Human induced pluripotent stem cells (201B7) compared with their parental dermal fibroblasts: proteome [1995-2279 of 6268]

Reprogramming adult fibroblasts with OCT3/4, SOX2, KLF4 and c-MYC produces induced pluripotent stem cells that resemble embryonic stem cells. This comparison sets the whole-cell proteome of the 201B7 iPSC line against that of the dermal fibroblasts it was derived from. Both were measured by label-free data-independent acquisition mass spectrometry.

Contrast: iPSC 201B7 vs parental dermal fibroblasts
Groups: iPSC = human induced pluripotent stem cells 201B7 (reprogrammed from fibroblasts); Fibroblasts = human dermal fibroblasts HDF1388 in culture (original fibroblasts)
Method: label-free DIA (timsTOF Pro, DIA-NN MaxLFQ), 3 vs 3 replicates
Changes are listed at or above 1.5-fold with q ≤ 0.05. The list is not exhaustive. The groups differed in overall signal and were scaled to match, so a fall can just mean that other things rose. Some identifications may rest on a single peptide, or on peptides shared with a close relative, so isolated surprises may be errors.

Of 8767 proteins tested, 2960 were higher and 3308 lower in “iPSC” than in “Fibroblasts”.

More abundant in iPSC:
MTG1 (Mitochondrial ribosome-associated GTPase 1)	3.9x
NOC2L (Nucleolar complex protein 2 homolog)	3.9x
SAAL1 (Protein SAAL1)	3.9x
UBE2G1 (Ubiquitin-conjugating enzyme E2 G1)	3.9x
RSL24D1 (Probable ribosome biogenesis protein RLP24)	3.9x
UTP20 (Small subunit processome component 20 homolog)	3.8x
GRPEL2 (GrpE protein homolog 2, mitochondrial)	3.8x
WDR7 (WD repeat-containing protein 7)	3.8x
MAGED2 (Melanoma-associated antigen D2)	3.8x
UTP6 (U3 small nucleolar RNA-associated protein 6 homolog)	3.8x
WRN (Bifunctional 3'-5' exonuclease/ATP-dependent helicase WRN)	3.8x
EIF4EBP2 (Eukaryotic translation initiation factor 4E-binding protein 2)	3.8x
TOP1 (DNA topoisomerase 1)	3.8x
ARL14EP (ARL14 effector protein)	3.8x
TFAM (Transcription factor A, mitochondrial)	3.8x
SAV1 (Protein salvador homolog 1)	3.8x
CUL4B (Cullin-4B)	3.8x
UTP18 (U3 small nucleolar RNA-associated protein 18 homolog)	3.8x
ADNP (Activity-dependent neuroprotector homeobox protein)	3.8x
ASH2L (Set1/Ash2 histone methyltransferase complex subunit ASH2)	3.8x
BUD13 (BUD13 homolog)	3.8x
ZNF787 (Zinc finger protein 787)	3.8x
DDX10 (Probable ATP-dependent RNA helicase DDX10)	3.8x
MAD2L1 (Mitotic spindle assembly checkpoint protein MAD2A)	3.8x
BRD2 (Bromodomain-containing protein 2)	3.8x
USP46 (Ubiquitin carboxyl-terminal hydrolase 46)	3.8x
DDHD1 (Phospholipase DDHD1)	3.8x
MRTO4 (mRNA turnover protein 4 homolog)	3.8x
CDC73 (Parafibromin)	3.8x
HPRT1 (Hypoxanthine-guanine phosphoribosyltransferase)	3.8x
INPP5F (Phosphatidylinositide phosphatase SAC2)	3.8x
GTF2E1 (General transcription factor IIE subunit 1)	3.8x
THOC2 (THO complex subunit 2)	3.8x
GRAMD1A (Protein Aster-A)	3.8x
NAT10 (RNA cytidine acetyltransferase)	3.8x
SHROOM2 (Protein Shroom2)	3.8x
PHYKPL (5-phosphohydroxy-L-lysine phospho-lyase)	3.8x
ZCCHC8 (Zinc finger CCHC domain-containing protein 8)	3.8x
FASTKD3 (FAST kinase domain-containing protein 3, mitochondrial)	3.8x
KIAA0319L (Dyslexia-associated protein KIAA0319-like protein)	3.8x
GNL3 (Guanine nucleotide-binding protein-like 3)	3.8x
NPM3 (Nucleoplasmin-3)	3.7x
UBTF (Nucleolar transcription factor 1)	3.7x
DCAF11 (DDB1- and CUL4-associated factor 11)	3.7x
ZNF687 (Zinc finger protein 687)	3.7x
HOMER1 (Homer protein homolog 1)	3.7x
NEDD4L (E3 ubiquitin-protein ligase NEDD4-like)	3.7x
XRCC1 (DNA repair protein XRCC1)	3.7x
PRMT3 (Protein arginine N-methyltransferase 3)	3.7x
RRP7A (Ribosomal RNA-processing protein 7 homolog A)	3.7x
WDR3 (WD repeat-containing protein 3)	3.7x
DHTKD1 (2-oxoadipate dehydrogenase complex component E1)	3.7x
SRRM1 (Serine/arginine repetitive matrix protein 1)	3.7x
PIN4 (Peptidyl-prolyl cis-trans isomerase NIMA-interacting 4)	3.7x
GART (Trifunctional purine biosynthetic protein adenosine-3)	3.7x
CASC3 (Protein CASC3)	3.7x
DPF2 (Zinc finger protein ubi-d4)	3.7x
SMIM26 (Small integral membrane protein 26)	3.7x
BMS1 (Ribosome biogenesis protein BMS1 homolog)	3.7x
AAAS (Aladin)	3.7x
NCAPG (Condensin complex subunit 3)	3.7x
ZCCHC4 (rRNA N(6)-adenosine-methyltransferase ZCCHC4)	3.7x
TTLL12 (Tubulin--tyrosine ligase-like protein 12)	3.6x
GRSF1 (G-rich sequence factor 1)	3.6x
TM7SF2 (Delta(14)-sterol reductase TM7SF2)	3.6x
METTL16 (RNA N(6)-adenosine-methyltransferase METTL16)	3.6x
NDN (Necdin)	3.6x
BAZ1B (Tyrosine-protein kinase BAZ1B)	3.6x
SMARCA1 (SWI/SNF-related matrix-associated actin-dependent regulator of chromatin subfamily A member 1)	3.6x
WBP11 (WW domain-binding protein 11)	3.6x
ISOC1 (Isochorismatase domain-containing protein 1)	3.6x

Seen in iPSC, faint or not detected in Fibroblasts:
PRELID1 (PRELI domain-containing protein 1, mitochondrial)	3/3 replicates
FLT1 (Vascular endothelial growth factor receptor 1)	3/3 replicates
RALGAPA2 (Ral GTPase-activating protein subunit alpha-2)	3/3 replicates
PRDM14 (PR domain zinc finger protein 14)	3/3 replicates
ZBTB10 (Zinc finger and BTB domain-containing protein 10)	3/3 replicates
AP1S3 (AP-1 complex subunit sigma-3)	3/3 replicates
MAGEA4 (Melanoma-associated antigen 4)	3/3 replicates
SHISA9 (Protein shisa-9)	3/3 replicates
CADM4 (Cell adhesion molecule 4)	3/3 replicates
RFWD3 (E3 ubiquitin-protein ligase RFWD3)	3/3 replicates
NUDT14 (Uridine diphosphate glucose pyrophosphatase NUDT14)	3/3 replicates
SNCB (Beta-synuclein)	3/3 replicates
TMEM132A (Transmembrane protein 132A)	3/3 replicates
CA11 (Carbonic anhydrase-related protein 11)	3/3 replicates
CA8 (Carbonic anhydrase-related protein)	3/3 replicates
TYW1 (S-adenosyl-L-methionine-dependent tRNA 4-demethylwyosine synthase TYW1)	3/3 replicates
SLC35F2 (Solute carrier family 35 member F2)	3/3 replicates
RIMS4 (Regulating synaptic membrane exocytosis protein 4)	3/3 replicates
TDRD3 (Tudor domain-containing protein 3)	3/3 replicates
CCDC198 (Factor associated with metabolism and energy)	3/3 replicates
DCAF15 (DDB1- and CUL4-associated factor 15)	3/3 replicates
PAQR3 (Progestin and adipoQ receptor family member 3)	3/3 replicates
GDA (Guanine deaminase)	3/3 replicates
MND1 (Meiotic nuclear division protein 1 homolog)	3/3 replicates
GEN1 (Flap endonuclease GEN homolog 1)	3/3 replicates
THAP9 (DNA transposase THAP9)	3/3 replicates
TCEA2 (Transcription elongation factor A protein 2)	3/3 replicates
STMN3 (Stathmin-3)	3/3 replicates
ICAM3 (Intercellular adhesion molecule 3)	3/3 replicates
PKNOX1 (Homeobox protein PKNOX1)	3/3 replicates
ASRGL1 (Isoaspartyl peptidase/L-asparaginase)	3/3 replicates
ADCY2 (Adenylate cyclase type 2)	3/3 replicates
FERMT1 (Fermitin family homolog 1)	3/3 replicates
TET1 (Methylcytosine dioxygenase TET1)	3/3 replicates
PRKCZ (Protein kinase C zeta type)	3/3 replicates
CHTF8 (Chromosome transmission fidelity protein 8 homolog)	3/3 replicates
TBC1D1 (TBC1 domain family member 1)	3/3 replicates
NDRG2 (Protein NDRG2)	3/3 replicates
PANK1 (Pantothenate kinase 1)	3/3 replicates
GPRIN1 (G protein-regulated inducer of neurite outgrowth 1)	3/3 replicates
TRIM36 (E3 ubiquitin-protein ligase TRIM36)	3/3 replicates
ATOSA (Atos homolog protein A)	3/3 replicates
ZNF771 (Zinc finger protein 771)	3/3 replicates
NBEAL2 (Neurobeachin-like protein 2)	3/3 replicates
CRACD (Capping protein-inhibiting regulator of actin dynamics)	3/3 replicates
STK33 (Serine/threonine-protein kinase 33)	3/3 replicates
POLR3H (DNA-directed RNA polymerase III subunit RPC8)	3/3 replicates
RASSF4 (Ras association domain-containing protein 4)	3/3 replicates
CARMIL2 (Capping protein, Arp2/3 and myosin-I linker protein 2)	3/3 replicates
GPRC5C (G-protein coupled receptor family C group 5 member C)	3/3 replicates
EPB41L4B (Band 4.1-like protein 4B)	3/3 replicates
MAPK4 (Mitogen-activated protein kinase 4)	3/3 replicates
CHGA (Chromogranin-A)	3/3 replicates
SH3GL3 (Endophilin-A3)	3/3 replicates
RPS6KA6 (Ribosomal protein S6 kinase alpha-6)	3/3 replicates
ZBTB3 (Zinc finger and BTB domain-containing protein 3)	3/3 replicates
RPL3L (Ribosomal protein uL3-like)	3/3 replicates
REEP6 (Receptor expression-enhancing protein 6)	3/3 replicates
CAMTA1 (Calmodulin-binding transcription activator 1)	3/3 replicates
MYSM1 (Deubiquitinase MYSM1)	3/3 replicates
ARHGEF5 (Rho guanine nucleotide exchange factor 5)	3/3 replicates
ZNHIT6 (Box C/D snoRNA protein 1)	3/3 replicates
CRCP (DNA-directed RNA polymerase III subunit RPC9)	3/3 replicates
CENPX (Centromere protein X)	3/3 replicates
PHLPP1 (PH domain leucine-rich repeat-containing protein phosphatase 1)	3/3 replicates
SCG3 (Secretogranin-3)	3/3 replicates
FOXQ1 (Forkhead box protein Q1)	3/3 replicates
RAD54B (DNA repair and recombination protein RAD54B)	3/3 replicates
ACADL (Long-chain specific acyl-CoA dehydrogenase, mitochondrial)	3/3 replicates
ZNF589 (Zinc finger protein 589)	3/3 replicates
PPP2R2C (Serine/threonine-protein phosphatase 2A 55 kDa regulatory subunit B gamma isoform)	3/3 replicates

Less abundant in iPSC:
PPP1R18 (Phostensin)	5.6x
CNTN1 (Contactin-1)	5.6x
SPARC (SPARC)	5.6x
TRAF3IP2 (E3 ubiquitin ligase TRAF3IP2)	5.6x
RELA (Transcription factor p65)	5.6x
ARL6IP4 (ADP-ribosylation factor-like protein 6-interacting protein 4)	5.6x
TERT (Telomerase reverse transcriptase)	5.6x
PLIN3 (Perilipin-3)	5.6x
ZNF587 (Zinc finger protein 587)	5.6x
VAMP7 (Vesicle-associated membrane protein 7)	5.6x
DECR2 (Peroxisomal 2,4-dienoyl-CoA reductase [(3E)-enoyl-CoA-producing])	5.6x
AKT1 (RAC-alpha serine/threonine-protein kinase)	5.5x
CAPG (Macrophage-capping protein)	5.5x
SYT11 (Synaptotagmin-11)	5.5x
PANX1 (Pannexin-1)	5.5x
DNAJB2 (DnaJ homolog subfamily B member 2)	5.5x
NUCB2 (Nucleobindin-2)	5.5x
WASHC3 (WASH complex subunit 3)	5.5x
GSTK1 (Glutathione S-transferase kappa 1)	5.5x
DIPK1A (Divergent protein kinase domain 1A)	5.5x
PIGA (Phosphatidylinositol N-acetylglucosaminyltransferase subunit A)	5.4x
EFEMP1 (EGF-containing fibulin-like extracellular matrix protein 1)	5.4x
SLC26A11 (Sodium-independent sulfate anion transporter)	5.4x
PARP14 (Protein mono-ADP-ribosyltransferase PARP14)	5.4x
LYRM1 (LYR motif-containing protein 1)	5.4x
HSPB1 (Heat shock protein beta-1)	5.4x
STAM2 (Signal transducing adapter molecule 2)	5.4x
PRKCA (Protein kinase C alpha type)	5.4x
RAB29 (Ras-related protein Rab-7L1)	5.4x
MMAA (Methylmalonic aciduria type A protein, mitochondrial)	5.4x
SH3PXD2A (SH3 and PX domain-containing protein 2A)	5.4x
SEC22B (Vesicle-trafficking protein SEC22b)	5.4x
DUSP3 (Dual specificity protein phosphatase 3)	5.4x
PLOD1 (Procollagen-lysine,2-oxoglutarate 5-dioxygenase 1)	5.4x
STBD1 (Starch-binding domain-containing protein 1)	5.4x
ASAH1 (Acid ceramidase)	5.4x
SH3BGRL3 (SH3 domain-binding glutamic acid-rich-like protein 3)	5.4x
ABCD1 (ATP-binding cassette sub-family D member 1)	5.4x
CISD3 (CDGSH iron-sulfur domain-containing protein 3, mitochondrial)	5.3x
PIGG (GPI ethanolamine phosphate transferase 2, catalytic subunit)	5.3x
RRAGA (Ras-related GTP-binding protein A)	5.3x
RAB5B (Ras-related protein Rab-5B)	5.3x
HEATR5A (HEAT repeat-containing protein 5A)	5.3x
STAT6 (Signal transducer and activator of transcription 6)	5.3x
STAT2 (Signal transducer and activator of transcription 2)	5.3x
CST3 (Cystatin-C)	5.3x
LOXL2 (Lysyl oxidase homolog 2)	5.3x
CA5B (Carbonic anhydrase 5B, mitochondrial)	5.3x
RAB11B (Ras-related protein Rab-11B)	5.3x
GALNT4 (Polypeptide N-acetylgalactosaminyltransferase 4)	5.3x
TMX3 (Protein disulfide-isomerase TMX3)	5.3x
PLOD2 (Procollagen-lysine,2-oxoglutarate 5-dioxygenase 2)	5.3x
PDLIM4 (PDZ and LIM domain protein 4)	5.3x
TIMP2 (Metalloproteinase inhibitor 2)	5.3x
L3HYPDH (Trans-3-hydroxy-L-proline dehydratase)	5.3x
PLXNB2 (Plexin-B2)	5.3x
HS1BP3 (HCLS1-binding protein 3)	5.3x
MYO5A (Unconventional myosin-Va)	5.2x
ITGB1 (Integrin beta-1)	5.2x
SLC49A4 (Solute carrier family 49 member 4)	5.2x
TPCN1 (Two pore channel protein 1)	5.2x
TMEM109 (Voltage-gated monoatomic cation channel TMEM109)	5.2x
SEC14L1 (SEC14-like protein 1)	5.2x
SNX16 (Sorting nexin-16)	5.2x
SUCLG2 (Succinate--CoA ligase [GDP-forming] subunit beta, mitochondrial)	5.2x
PPP1R9B (Neurabin-2)	5.2x
EHHADH (Peroxisomal bifunctional enzyme)	5.2x
HUWE1 (E3 ubiquitin-protein ligase HUWE1)	5.2x
DUSP14 (Dual specificity protein phosphatase 14)	5.2x
COMMD7 (COMM domain-containing protein 7)	5.2x
S100A13 (Protein S100-A13)	5.2x
NAAA (N-acylethanolamine-hydrolyzing acid amidase)	5.2x

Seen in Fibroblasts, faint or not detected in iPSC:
PGM5 (Phosphoglucomutase-like protein 5)	3/3 replicates
GAD2 (Glutamate decarboxylase 2)	3/3 replicates
TMEM243 (Transmembrane protein 243)	3/3 replicates
DKK1 (Dickkopf-related protein 1)	3/3 replicates
ADGRA2 (Adhesion G protein-coupled receptor A2)	3/3 replicates
PLAUR (Urokinase plasminogen activator surface receptor)	3/3 replicates
ANKRD29 (Ankyrin repeat domain-containing protein 29)	3/3 replicates
GMPR (GMP reductase 1)	3/3 replicates
DMPK (Myotonin-protein kinase)	3/3 replicates
PAPPA (Pappalysin-1)	3/3 replicates
ANKRD44 (Serine/threonine-protein phosphatase 6 regulatory ankyrin repeat subunit B)	3/3 replicates
ACOT11 (Acyl-coenzyme A thioesterase 11)	3/3 replicates
ZBTB47 (Zinc finger and BTB domain-containing protein 47)	3/3 replicates
TMEM175 (Endosomal/lysosomal proton channel TMEM175)	3/3 replicates
SECTM1 (Secreted and transmembrane protein 1)	3/3 replicates
PAG1 (Phosphoprotein associated with glycosphingolipid-enriched microdomains 1)	3/3 replicates
RNF133 (E3 ubiquitin-protein ligase RNF133)	3/3 replicates
PHC3 (Polyhomeotic-like protein 3)	3/3 replicates
TSPAN10 (Tetraspanin-10)	3/3 replicates
WNT5A (Protein Wnt-5a)	3/3 replicates
PDE1A (Dual specificity calcium/calmodulin-dependent 3',5'-cyclic nucleotide phosphodiesterase 1A)	3/3 replicates
NEK4 (Serine/threonine-protein kinase Nek4)	3/3 replicates
GAS2L1 (GAS2-like protein 1)	3/3 replicates
NEUROG2 (Neurogenin-2)	3/3 replicates
CCDC42 (Coiled-coil domain-containing protein 42)	3/3 replicates
SEPTIN14 (Septin-14)	3/3 replicates
PPM1K (Protein phosphatase Mn(2+)-dependent 1K)	3/3 replicates
HSPB3 (Heat shock protein beta-3)	3/3 replicates
SPOCK1 (Testican-1)	3/3 replicates
ACVRL1 (Activin receptor type-1-like)	3/3 replicates
IFIT2 (Interferon-induced protein with tetratricopeptide repeats 2)	3/3 replicates
CLEC11A (C-type lectin domain family 11 member A)	3/3 replicates
SAMTOR (S-adenosylmethionine sensor upstream of mTORC1)	3/3 replicates
MACROD2 (ADP-ribose glycohydrolase MACROD2)	3/3 replicates
SAMD9L (Sterile alpha motif domain-containing protein 9-like)	3/3 replicates
DSCAM (Cell adhesion molecule DSCAM)	3/3 replicates
RASSF1 (Ras association domain-containing protein 1)	3/3 replicates
NALCN (Sodium leak channel NALCN)	3/3 replicates
LEMD1 (LEM domain-containing protein 1)	3/3 replicates
RGS19 (Regulator of G-protein signaling 19)	3/3 replicates
PRG4 (Proteoglycan 4)	3/3 replicates
TBX15 (T-box transcription factor TBX15)	3/3 replicates
ACAP3 (Arf-GAP with coiled-coil, ANK repeat and PH domain-containing protein 3)	3/3 replicates
KCNJ8 (ATP-sensitive inward rectifier potassium channel 8)	3/3 replicates
PTGDS (Prostaglandin-H2 D-isomerase)	3/3 replicates
EVA1A (Protein eva-1 homolog A)	3/3 replicates
LACC1 (Purine nucleoside phosphorylase LACC1)	3/3 replicates
POU2F2 (POU domain, class 2, transcription factor 2)	3/3 replicates
DUXB (Double homeobox protein B)	3/3 replicates
FBXO34 (F-box only protein 34)	3/3 replicates
AQP1 (Aquaporin-1)	3/3 replicates
HIVEP2 (Transcription factor HIVEP2)	3/3 replicates
TRAF3 (TNF receptor-associated factor 3)	3/3 replicates
ADAM33 (Disintegrin and metalloproteinase domain-containing protein 33)	3/3 replicates
FBXO6 (F-box only protein 6)	3/3 replicates
COL10A1 (Collagen alpha-1(X) chain)	3/3 replicates
CFAP74 (Cilia- and flagella-associated protein 74)	3/3 replicates
RFTN2 (Raftlin-2)	3/3 replicates
TENT5A (Terminal nucleotidyltransferase 5A)	3/3 replicates
HARBI1 (Putative nuclease HARBI1)	3/3 replicates
CCDC26 (Putative coiled-coil domain-containing protein 26)	3/3 replicates
SLC8A1 (Sodium/calcium exchanger 1)	3/3 replicates
CBARP (Voltage-dependent calcium channel beta subunit-associated regulatory protein)	3/3 replicates
F3 (Tissue factor)	3/3 replicates
CREB3L1 (Cyclic AMP-responsive element-binding protein 3-like protein 1)	3/3 replicates
PAPPA2 (Pappalysin-2)	3/3 replicates
LURAP1L (Leucine rich adaptor protein 1-like)	3/3 replicates
AHRR (Aryl hydrocarbon receptor repressor)	3/3 replicates
AGBL1 (Cytosolic carboxypeptidase 4)	3/3 replicates
BMPR2 (Bone morphogenetic protein receptor type-2)	3/3 replicates
KCNK2 (Potassium channel subfamily K member 2)	3/3 replicates